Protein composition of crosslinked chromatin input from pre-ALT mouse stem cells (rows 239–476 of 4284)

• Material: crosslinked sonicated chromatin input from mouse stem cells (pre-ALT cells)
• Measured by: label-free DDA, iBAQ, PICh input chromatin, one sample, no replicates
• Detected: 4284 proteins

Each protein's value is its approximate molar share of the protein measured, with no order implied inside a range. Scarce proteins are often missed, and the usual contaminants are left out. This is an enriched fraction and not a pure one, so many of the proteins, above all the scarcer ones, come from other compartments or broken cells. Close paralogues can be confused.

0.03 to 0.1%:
Abce1 (ATP-binding cassette sub-family E member 1) [P61222]: annotated in: cytoplasm and mitochondrion; Actl6a (Actin-like protein 6A) [Q9Z2N8]: annotated in: nucleus; Ak2 (Adenylate kinase 2, mitochondrial) [Q9WTP6]: annotated in: mitochondrion; Aldh2 (Aldehyde dehydrogenase, mitochondrial) [P47738]: annotated in: mitochondrion; Arf1/Arf3/Arf2 (ADP-ribosylation factor 1) [P84078]: annotated in: Golgi and synapse; Arf4 (ADP-ribosylation factor 4) [P61750]: annotated in: Golgi and membrane; Arpc4 (Actin-related protein 2/3 complex subunit 4) [P59999]: annotated in: cytoplasm and cytoskeleton; Ass1 (Argininosuccinate synthase) [P16460]: annotated in: cytoplasm and cytosol; Atic (Bifunctional purine biosynthesis protein ATIC) [Q9CWJ9]: annotated in: cytoplasm and cytosol; Atp5me (ATP synthase F(0) complex subunit e, mitochondrial) [Q06185]: annotated in: mitochondrion; Atp5mk (ATP synthase F(0) complex subunit k, mitochondrial) [Q78IK2]: annotated in: mitochondrion; Atp5pb (ATP synthase peripheral stalk subunit b, mitochondrial) [Q9CQQ7]: annotated in: mitochondrion; Bub3 (Mitotic checkpoint protein BUB3) [Q9WVA3]: annotated in: nucleus and chromosome; Bzw1 (eIF5-mimic protein 2) [Q9CQC6]; Calr (Calreticulin) [P14211]: annotated in: endoplasmic reticulum and cytoplasm; Caprin1 (Caprin-1) [Q60865]: annotated in: cytoplasm and cytoplasmic ribonucleoprotein granule; Chmp4b (Charged multivesicular body protein 4b) [Q9D8B3]: annotated in: cytoplasm and cytosol; Cltc (Clathrin heavy chain 1) [Q68FD5]: annotated in: cytoplasmic vesicle membrane and membrane; Cox4i1 (Cytochrome c oxidase subunit 4 isoform 1, mitochondrial) [P19783]: annotated in: mitochondrion; Creb1 (Cyclic AMP-responsive element-binding protein 1) [Q01147]: annotated in: nucleus; Csrp2 (Cysteine and glycine-rich protein 2) [P97314]: annotated in: nucleus; Cyb5r3 (NADH-cytochrome b5 reductase 3) [Q9DCN2]: annotated in: endoplasmic reticulum and mitochondrion; Ddx39b (Spliceosome RNA helicase Ddx39b) [Q9Z1N5]: annotated in: nucleus and cytoplasm; Ddx3x/D1Pas1 (ATP-dependent RNA helicase DDX3X) [Q62167]: annotated in: cell membrane and nucleus; Dnajc7 (DnaJ homolog subfamily C member 7) [Q9QYI3]: annotated in: cytoplasm and nucleus; Dnajc8 (DnaJ homolog subfamily C member 8) [Q6NZB0]: annotated in: nucleus; Dnmt3l (DNA (cytosine-5)-methyltransferase 3-like) [Q9CWR8]: annotated in: nucleus; Eef1e1 (Eukaryotic translation elongation factor 1 epsilon-1) [Q9D1M4]: annotated in: cytoplasm and nucleus; Eif1a (Eukaryotic translation initiation factor 1A) [Q60872]: annotated in: cytoplasm.
Eif2s2 (Eukaryotic translation initiation factor 2 subunit 2) [Q99L45]: annotated in: cytoplasm and cytosol; Eif2s3x (Eukaryotic translation initiation factor 2 subunit 3, X-linked) [Q9Z0N1]: annotated in: cytoplasm and cytosol; Eif3a (Eukaryotic translation initiation factor 3 subunit A) [P23116]: annotated in: cytoplasm and cytoskeleton; Eif3f (Eukaryotic translation initiation factor 3 subunit F) [Q9DCH4]: annotated in: cytoplasm; Eif3h (Eukaryotic translation initiation factor 3 subunit H) [Q91WK2]: annotated in: cytoplasm; Eif3i (Eukaryotic translation initiation factor 3 subunit I) [Q9QZD9]: annotated in: cytoplasm; Eif3l (Eukaryotic translation initiation factor 3 subunit L) [Q8QZY1]: annotated in: cytoplasm; Emc8 (ER membrane protein complex subunit 8) [O70378]: annotated in: endoplasmic reticulum; Etf1 (Eukaryotic peptide chain release factor subunit 1) [Q8BWY3]: annotated in: cytoplasm; Etfb (Electron transfer flavoprotein subunit beta) [Q9DCW4]: annotated in: mitochondrion; Fabp3 (Fatty acid-binding protein, heart) [P11404]: annotated in: cytoplasm; Fkbp3 (Peptidyl-prolyl cis-trans isomerase FKBP3) [Q62446]: annotated in: nucleus; Fscn1 (Fascin) [Q61553]: annotated in: cytoplasm and cytosol; Fubp1 (Far upstream element-binding protein 1) [Q91WJ8]: annotated in: nucleus; Galk1 (Galactokinase) [Q9R0N0]; Gart (Trifunctional purine biosynthetic protein adenosine-3) [Q64737]; Gdi2 (Rab GDP dissociation inhibitor beta) [Q61598]: annotated in: cytoplasm and membrane; Glud1 (Glutamate dehydrogenase 1, mitochondrial) [P26443]: annotated in: mitochondrion and endoplasmic reticulum; Gnb2 (Guanine nucleotide-binding protein G(I)/G(S)/G(T) subunit beta-2) [P62880]: annotated in: cytoplasm and perinuclear region; Got1 (Aspartate aminotransferase, cytoplasmic) [P05201]: annotated in: cytoplasm; Grpel1 (GrpE protein homolog 1, mitochondrial) [Q99LP6]: annotated in: mitochondrion; Gsta4 (Glutathione S-transferase A4) [P24472]: annotated in: cytoplasm; Gstm1 (Glutathione S-transferase Mu 1) [P10649]: annotated in: cytoplasm; Hdgf (Hepatoma-derived growth factor) [P51859]: annotated in: nucleus and cytoplasm; Hmgb1 (High mobility group protein B1) [P63158]: annotated in: nucleus and cytoplasm; Hnrnpd (Heterogeneous nuclear ribonucleoprotein D0) [Q60668]: annotated in: nucleus and cytoplasm; Hspa5 (Endoplasmic reticulum chaperone BiP) [P20029]: annotated in: endoplasmic reticulum and melanosome; Idh3a (Isocitrate dehydrogenase [NAD] subunit alpha, mitochondrial) [Q9D6R2]: annotated in: mitochondrion; Khsrp (Far upstream element-binding protein 2) [Q3U0V1]: annotated in: nucleus and cytoplasm.
L1td1 (LINE-1 type transposase domain-containing protein 1) [Q587J6]; Lap3 (Cytosol aminopeptidase) [Q9CPY7]: annotated in: cytoplasm; Lasp1 (LIM and SH3 domain protein 1) [Q61792]: annotated in: cytoplasm and cell cortex; Lbr (Delta(14)-sterol reductase LBR) [Q3U9G9]: annotated in: nucleus and cytoplasm; Ldhb (L-lactate dehydrogenase B chain) [P16125]: annotated in: cytoplasm and mitochondrion; Lrrc59 (Leucine-rich repeat-containing protein 59) [Q922Q8]: annotated in: microsome membrane and endoplasmic reticulum; Lsm8 (U6 snRNA-associated Sm-like protein LSm8) [Q6ZWM4]: annotated in: nucleus; Magoh (Protein mago nashi homolog) [P61327]: annotated in: nucleus and cytoplasm; Mat2a (S-adenosylmethionine synthase isoform type-2) [Q3THS6]; Msn (Moesin) [P26041]: annotated in: cell membrane and cytoplasm; Mtatp8 (ATP synthase F(0) complex subunit 8) [P03930]: annotated in: mitochondrion; Mthfd1 (C-1-tetrahydrofolate synthase, cytoplasmic) [Q922D8]: annotated in: cytoplasm; Myl6 (Myosin light polypeptide 6) [Q60605]; Nasp (Nuclear autoantigenic sperm protein) [Q99MD9]: annotated in: cytoplasm and nucleus; Nedd4 (E3 ubiquitin-protein ligase NEDD4) [P46935]: annotated in: cytoplasm and nucleus; Nova2 (RNA-binding protein Nova-2) [A0A1W2P872]: annotated in: nucleus; Nudcd2 (NudC domain-containing protein 2) [Q9CQ48]: annotated in: chromosome and centromere; Nutf2 (Nuclear transport factor 2) [P61971]: annotated in: cytoplasm and cytosol; Paics (Bifunctional phosphoribosylaminoimidazole carboxylase/phosphoribosylaminoimidazole succinocarboxamide synthetase) [Q9DCL9]; Pdia6 (Protein disulfide-isomerase A6) [Q922R8]: annotated in: endoplasmic reticulum and cell membrane; Phb2 (Prohibitin-2) [O35129]: annotated in: mitochondrion and cytoplasm; Phf5a (PHD finger-like domain-containing protein 5A) [P83870]: annotated in: nucleus; Pnp (Purine nucleoside phosphorylase) [P23492]: annotated in: cytoplasm; Ppp1r14b (Protein phosphatase 1 regulatory subunit 14B) [Q62084]: annotated in: cytoplasm; Prdx6 (Peroxiredoxin-6) [O08709]: annotated in: cytoplasm and lysosome; Psma1 (Proteasome subunit alpha type-1) [Q9R1P4]: annotated in: cytoplasm and nucleus; Psmb5 (Proteasome subunit beta type-5) [O55234]: annotated in: cytoplasm and nucleus; Psmb7 (Proteasome subunit beta type-7) [P70195]: annotated in: cytoplasm and nucleus; Psmd11 (26S proteasome non-ATPase regulatory subunit 11) [Q8BG32].
Psmd12 (26S proteasome non-ATPase regulatory subunit 12) [Q9D8W5]; Psmd13 (26S proteasome non-ATPase regulatory subunit 13) [Q9WVJ2]; Psmd3 (26S proteasome non-ATPase regulatory subunit 3) [P14685]; Ptbp1 (Polypyrimidine tract-binding protein 1) [P17225]: annotated in: nucleus; Ptges3 (Prostaglandin E synthase 3) [Q9R0Q7]: annotated in: cytoplasm; Rab11b/Rab11a (Ras-related protein Rab-11B) [P46638]: annotated in: recycling endosome membrane and cytoplasmic vesicle; Rab5c (Ras-related protein Rab-5C) [P35278]: annotated in: cell membrane and early endosome membrane; Rab6a/Rab6b (Ras-related protein Rab-6A) [P35279]: annotated in: Golgi and cytoplasmic vesicle; Rab7a (Ras-related protein Rab-7a) [P51150]: annotated in: cytoplasmic vesicle and phagosome membrane; Rac1/Rac2/Rac3 (Ras-related C3 botulinum toxin substrate 1) [P63001]: annotated in: cell membrane and melanosome; Rad23b (UV excision repair protein RAD23 homolog B) [P54728]: annotated in: nucleus and cytoplasm; Raly (RNA-binding protein Raly) [Q64012]: annotated in: nucleus; Rap1b/Rap1a (Ras-related protein Rap-1b) [Q99JI6]: annotated in: cell membrane and cytoplasm; Rars1 (Arginine--tRNA ligase, cytoplasmic) [Q9D0I9]: annotated in: cytoplasm and cytosol; Rbm8a (RNA-binding protein 8A) [Q9CWZ3]: annotated in: nucleus and cytoplasm; Rhoa/Rhoc (Transforming protein RhoA) [Q9QUI0]: annotated in: cell membrane and cytoplasm; Rpl10 (Large ribosomal subunit protein uL16) [Q6ZWV3]: annotated in: cytoplasm; Rpl18a (Large ribosomal subunit protein eL20) [P62717]: annotated in: cytoplasm; Rpl9 (Large ribosomal subunit protein uL6) [P51410]: annotated in: cytoplasm; Rps17 (Small ribosomal subunit protein eS17) [P63276]: annotated in: cytoplasm and nucleus; Rps7 (Small ribosomal subunit protein eS7) [P62082]: annotated in: cytoplasm and cytoskeleton; Ruvbl1 (RuvB-like 1) [P60122]: annotated in: nucleus and nucleoplasm; Sec61b (Protein transport protein Sec61 subunit beta) [Q9CQS8]: annotated in: endoplasmic reticulum; Snrnp70 (U1 small nuclear ribonucleoprotein 70 kDa) [Q62376]: annotated in: nucleus and nucleoplasm; Snrpa (U1 small nuclear ribonucleoprotein A) [Q62189]: annotated in: nucleus; Snrpa1 (U2 small nuclear ribonucleoprotein A') [P57784]: annotated in: nucleus; Snrpb2 (U2 small nuclear ribonucleoprotein B'') [Q9CQI7]: annotated in: nucleus; Snrpe (Small nuclear ribonucleoprotein E) [P62305]: annotated in: cytoplasm and cytosol; Srm (Spermidine synthase) [Q64674].
Tagln2 (Transgelin-2) [Q9WVA4]; Taldo1 (Transaldolase) [Q93092]: annotated in: nucleus and cytoplasm; Tomm20 (Mitochondrial import receptor subunit TOM20 homolog) [Q9DCC8]: annotated in: mitochondrion; Top2a (DNA topoisomerase 2-alpha) [Q01320]: annotated in: cytoplasm and nucleus; Tpi1 (Triosephosphate isomerase) [P17751]: annotated in: cytoplasm; Tpm3 (Tropomyosin alpha-3 chain) [P21107]: annotated in: cytoplasm and cytoskeleton; Tsn (Translin) [Q62348]: annotated in: cytoplasm and nucleus; Tufm (Elongation factor Tu, mitochondrial) [Q8BFR5]: annotated in: mitochondrion; U2af1/U2af1l4 (Splicing factor U2AF 35 kDa subunit) [Q9D883]: annotated in: nucleus; Ube2k (Ubiquitin-conjugating enzyme E2 K) [P61087]: annotated in: cytoplasm; Ufm1 (Ubiquitin-fold modifier 1) [P61961]: annotated in: nucleus and cytoplasm; Uqcrc1 (Cytochrome b-c1 complex subunit 1, mitochondrial) [Q9CZ13]: annotated in: mitochondrion; Uqcrc2 (Cytochrome b-c1 complex subunit 2, mitochondrial) [Q9DB77]: annotated in: mitochondrion; Vim (Vimentin) [P20152]: annotated in: cytoplasm and cytoskeleton; Ybx1 (Y-box-binding protein 1) [P62960]: annotated in: cytoplasm and nucleus; Ywhab (14-3-3 protein beta/alpha) [Q9CQV8]: annotated in: cytoplasm and melanosome; Ywhag (14-3-3 protein gamma) [P61982]: annotated in: cytoplasm and cytosol; Ywhaq (14-3-3 protein theta) [P68254]: annotated in: cytoplasm.

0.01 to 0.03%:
Acadm (Medium-chain specific acyl-CoA dehydrogenase, mitochondrial) [P45952]: annotated in: mitochondrion; Acly (ATP-citrate synthase) [Q91V92]: annotated in: cytoplasm and cytosol; Aco2 (Aconitate hydratase, mitochondrial) [Q99KI0]: annotated in: mitochondrion; Actn4 (Alpha-actinin-4) [P57780]: annotated in: nucleus and cytoplasm; Actr2 (Actin-related protein 2) [P61161]: annotated in: cytoplasm and cytoskeleton; Adss2 (Adenylosuccinate synthetase isozyme 2) [P46664]: annotated in: cytoplasm and mitochondrion; Aldh9a1 (4-trimethylaminobutyraldehyde dehydrogenase) [Q9JLJ2]: annotated in: cytoplasm and cytosol; Anxa2 (Annexin A2) [P07356]: annotated in: secreted and extracellular space; Anxa7 (Annexin A7) [Q07076]; Api5 (Apoptosis inhibitor 5) [O35841]: annotated in: nucleus and cytoplasm; Aprt (Adenine phosphoribosyltransferase) [P08030]: annotated in: cytoplasm; Asns (Asparagine synthetase [glutamine-hydrolyzing]) [Q61024]; Atp5f1c (ATP synthase F(1) complex subunit gamma, mitochondrial) [Q91VR2]: annotated in: mitochondrion; Atxn10 (Ataxin-10) [P28658]: annotated in: cytoplasm and perinuclear region; Atxn2l (Ataxin-2-like protein) [Q7TQH0]: annotated in: membrane and cytoplasm; Cbr1 (Carbonyl reductase [NADPH] 1) [P48758]: annotated in: cytoplasm; Cbx5 (Chromobox protein homolog 5) [Q61686]: annotated in: nucleus and chromosome; Cdv3 (Protein CDV3) [Q4VAA2]: annotated in: cytoplasm; Chchd3 (MICOS complex subunit Mic19) [Q9CRB9]: annotated in: mitochondrion and cytoplasm; Cnn3 (Calponin-3) [Q9DAW9]; Cs (Citrate synthase, mitochondrial) [Q9CZU6]: annotated in: mitochondrion; Ctnna1 (Catenin alpha-1) [P26231]: annotated in: cytoplasm and cytoskeleton; Dars1 (Aspartate--tRNA ligase, cytoplasmic) [Q922B2]: annotated in: cytoplasm; Ddb1 (DNA damage-binding protein 1) [Q3U1J4]: annotated in: cytoplasm and nucleus; Ddost (Dolichyl-diphosphooligosaccharide--protein glycosyltransferase 48 kDa subunit) [O54734]: annotated in: endoplasmic reticulum; Ddx21 (Nucleolar RNA helicase 2) [Q9JIK5]: annotated in: nucleus and nucleolus; Dhx9 (ATP-dependent RNA helicase A) [O70133]: annotated in: nucleus and nucleoplasm; Dnaja2 (DnaJ homolog subfamily A member 2) [Q9QYJ0]: annotated in: membrane; Eif3c (Eukaryotic translation initiation factor 3 subunit C) [Q8R1B4]: annotated in: cytoplasm.
Eif3d (Eukaryotic translation initiation factor 3 subunit D) [O70194]: annotated in: cytoplasm; Eif4e (Eukaryotic translation initiation factor 4E) [P63073]: annotated in: cytoplasm and p-body; Eif4h (Eukaryotic translation initiation factor 4H) [Q9WUK2]: annotated in: cytoplasm and perinuclear region; Eif5a/Eif5a2 (Eukaryotic translation initiation factor 5A-1) [P63242]: annotated in: cytoplasm and nucleus; Eif6 (Eukaryotic translation initiation factor 6) [O55135]: annotated in: cytoplasm and nucleus; Eras (GTPase ERas) [Q7TN89]: annotated in: cell membrane; Farsb (Phenylalanine--tRNA ligase beta subunit) [Q9WUA2]: annotated in: cytoplasm; Fasn (Fatty acid synthase) [P19096]: annotated in: cytoplasm and melanosome; Fxr1 (RNA-binding protein FXR1) [Q61584]: annotated in: cytoplasm and cytoplasmic ribonucleoprotein granule; Get3 (ATPase GET3) [O54984]: annotated in: cytoplasm and endoplasmic reticulum; Glo1 (Lactoylglutathione lyase) [Q9CPU0]; Gspt1 (Eukaryotic peptide chain release factor GTP-binding subunit ERF3A) [Q8R050]; H2az2/H2az1 (Histone H2A.V) [Q3THW5]: annotated in: nucleus and chromosome; Hdac1 (Histone deacetylase 1) [O09106]: annotated in: nucleus; Hist1h2ap/Hist1h2ao/Hist1h2an/… (Histone H2A type 1-P) [C0HKE9]: annotated in: nucleus and chromosome; Hmga1 (High mobility group protein HMG-I/HMG-Y) [P17095]: annotated in: nucleus and chromosome; Hnrnph1 (Heterogeneous nuclear ribonucleoprotein H) [O35737]: annotated in: nucleus and nucleoplasm; Ifitm3 (Interferon-induced transmembrane protein 3) [Q9CQW9]: annotated in: cell membrane and late endosome membrane; Immt (MICOS complex subunit Mic60) [Q8CAQ8]: annotated in: mitochondrion; Lypla1 (Acyl-protein thioesterase 1) [P97823]: annotated in: cytoplasm and cell membrane; Mapk1 (Mitogen-activated protein kinase 1) [P63085]: annotated in: cytoplasm and cytoskeleton; Mcm5 (DNA replication licensing factor MCM5) [P49718]: annotated in: nucleus and chromosome; Mif (Macrophage migration inhibitory factor) [P34884]: annotated in: secreted and cytoplasm; Mrpl12 (Large ribosomal subunit protein bL12m) [Q9DB15]: annotated in: mitochondrion; Msh2 (DNA mismatch repair protein Msh2) [P43247]: annotated in: nucleus and chromosome; Mtco2 (Cytochrome c oxidase subunit 2) [P00405]: annotated in: mitochondrion; Mybbp1a (Myb-binding protein 1A) [Q7TPV4]: annotated in: nucleus and nucleolus; Myh9 (Myosin-9) [Q8VDD5]: annotated in: cytoplasm and cytoskeleton; Ndufa4 (Cytochrome c oxidase subunit NDUFA4) [Q62425]: annotated in: mitochondrion.
Nipsnap1 (Protein NipSnap homolog 1) [O55125]: annotated in: mitochondrion; Nit2 (Omega-amidase NIT2) [Q9JHW2]: annotated in: cytoplasm; Npepps (Puromycin-sensitive aminopeptidase) [Q11011]: annotated in: cytoplasm and cytosol; Nsfl1c (NSFL1 cofactor p47) [Q9CZ44]: annotated in: nucleus and Golgi; Nup93 (Nuclear pore complex protein Nup93) [Q8BJ71]: annotated in: nucleus and nuclear pore complex; Ppa1 (Inorganic pyrophosphatase) [Q9D819]: annotated in: cytoplasm; Ppp2r1a (Serine/threonine-protein phosphatase 2A 65 kDa regulatory subunit A alpha isoform) [Q76MZ3]: annotated in: cytoplasm and nucleus; Prmt1 (Protein arginine N-methyltransferase 1) [Q9JIF0]: annotated in: nucleus and nucleoplasm; Psip1 (PC4 and SFRS1-interacting protein) [Q99JF8]: annotated in: nucleus; Psma2 (Proteasome subunit alpha type-2) [P49722]: annotated in: cytoplasm and nucleus; Psma5 (Proteasome subunit alpha type-5) [Q9Z2U1]: annotated in: cytoplasm and nucleus; Psmb2 (Proteasome subunit beta type-2) [Q9R1P3]: annotated in: cytoplasm and nucleus; Psmb3 (Proteasome subunit beta type-3) [Q9R1P1]: annotated in: cytoplasm and nucleus; Psmc1 (26S proteasome regulatory subunit 4) [P62192]: annotated in: cytoplasm and nucleus; Psmc2 (26S proteasome regulatory subunit 7) [P46471]: annotated in: cytoplasm; Psmc3 (26S proteasome regulatory subunit 6A) [O88685]: annotated in: cytoplasm and nucleus; Psmd14 (26S proteasome non-ATPase regulatory subunit 14) [O35593]; Psmd8 (26S proteasome non-ATPase regulatory subunit 8) [Q9CX56]; Rpl32 (Large ribosomal subunit protein eL32) [P62911]: annotated in: cytoplasm; Sar1b/Sar1a (Small COPII coat GTPase SAR1B) [Q9CQC9]: annotated in: endoplasmic reticulum and Golgi; Sdha (Succinate dehydrogenase [ubiquinone] flavoprotein subunit, mitochondrial) [Q8K2B3]: annotated in: mitochondrion; Sec61a1 (Protein transport protein Sec61 subunit alpha isoform 1) [P61620]: annotated in: endoplasmic reticulum; Septin11/Septin6 (Septin-11) [Q8C1B7]: annotated in: cytoplasm and cytoskeleton; Sf3b3 (Splicing factor 3B subunit 3) [Q921M3]: annotated in: nucleus; Shmt1 (Serine hydroxymethyltransferase, cytosolic) [P50431]: annotated in: cytoplasm; Shmt2 (Serine hydroxymethyltransferase, mitochondrial) [Q9CZN7]: annotated in: mitochondrion and cytoplasm; Slc25a4 (ADP/ATP translocase 1) [P48962]: annotated in: mitochondrion and membrane; Slc2a3 (Solute carrier family 2, facilitated glucose transporter member 3) [P32037]: annotated in: cell membrane and perikaryon; Smarca5 (SWI/SNF-related matrix-associated actin-dependent regulator of chromatin subfamily A member 5) [Q91ZW3]: annotated in: nucleus and chromosome.
Snrpc (U1 small nuclear ribonucleoprotein C) [Q62241]: annotated in: nucleus; Snrpg (Small nuclear ribonucleoprotein G) [P62309]: annotated in: cytoplasm and cytosol; Stoml2 (Stomatin-like protein 2, mitochondrial) [Q99JB2]: annotated in: cell membrane and mitochondrion; Tardbp (TAR DNA-binding protein 43) [Q921F2]: annotated in: nucleus and cytoplasm; Tars1 (Threonine--tRNA ligase 1, cytoplasmic) [Q9D0R2]: annotated in: cytoplasm; Tbca (Tubulin-specific chaperone A) [P48428]: annotated in: cytoplasm and cytoskeleton; Tmsb10 (Thymosin beta-10) [Q6ZWY8]: annotated in: cytoplasm and cytoskeleton; Tomm34 (Mitochondrial import receptor subunit TOM34) [Q9CYG7]: annotated in: cytoplasm and mitochondrion; Tra2b (Transformer-2 protein homolog beta) [P62996]: annotated in: nucleus; Trap1 (Heat shock protein 75 kDa, mitochondrial) [Q9CQN1]: annotated in: mitochondrion; Uba1 (Ubiquitin-like modifier-activating enzyme 1) [Q02053]: annotated in: cytoplasm and mitochondrion; Ube2m (NEDD8-conjugating enzyme Ubc12) [P61082]; Ube2n (Ubiquitin-conjugating enzyme E2 N) [P61089]: annotated in: nucleus and cytoplasm; Vbp1 (Prefoldin subunit 3) [P61759]: annotated in: cytoplasm and nucleus; Vcp (Transitional endoplasmic reticulum ATPase) [Q01853]: annotated in: cytoplasm and cytosol; Yars1 (Tyrosine--tRNA ligase, cytoplasmic) [Q91WQ3]: annotated in: cytoplasm and nucleus; Znf207 (BUB3-interacting and GLEBS motif-containing protein ZNF207) [Q9JMD0]: annotated in: nucleus and chromosome.